DG O-36:4

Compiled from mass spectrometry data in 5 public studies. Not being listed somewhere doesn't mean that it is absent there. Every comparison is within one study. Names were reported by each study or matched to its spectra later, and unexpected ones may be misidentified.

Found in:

  skeletal muscle (Danio rerio): 1 study
  blood plasma (Homo sapiens): 1 study
  A375 cells (Homo sapiens): 1 study
  MIA PaCa-2 cells (Homo sapiens): 1 study

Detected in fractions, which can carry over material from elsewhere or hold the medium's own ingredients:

  frontal cortex, extracellular vesicles (Homo sapiens): 1 study